# Mus musculus Gm20498 – Cytochrome c oxidase assembly protein COX16 homolog, mitochondrial

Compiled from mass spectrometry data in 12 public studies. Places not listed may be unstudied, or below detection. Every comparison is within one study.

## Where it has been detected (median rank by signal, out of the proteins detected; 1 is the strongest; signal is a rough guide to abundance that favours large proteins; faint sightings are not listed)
  cardiomyocytes: #1600 of 5500 (1 study)
  right ventricle: #1400 of 3600 (2 studies, 670 to 2100)
  left ventricle: #1400 of 3500 (2 studies, 580 to 2200)
  left atrium: #2100 of 5500 (1 study)
  muscle: #1800 of 3500 (1 study)
  right atrium: #2300 of 5500 (1 study)
  KPK cells: #2000 of 3700 (1 study)
  KP-1 cells: #2000 of 3600 (1 study)
  ML-1 cells: #3600 of 7000 (1 study)
  Th17 cells: #3400 of 6000 (1 study)
  somites: #3900 of 7800 (1 study)
  anterior presomitic mesoderm: #3900 of 7800 (1 study)
  posterior presomitic mesoderm: #4000 of 7800 (1 study)
  Th2 cells: #3900 of 7100 (1 study)
  NIH-3T3 cells: #4300 of 6800 (1 study)

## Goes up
  postnatal day 5 vs day 2 [oocytes isolated from mouse ovaries]: 1.6-fold (n=6)

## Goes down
  Ndufs4 knockout vs non-targeting control [allograft tumors of mouse melanoma cells grown in C57BL/6 mice]: 1.6-fold (n=4)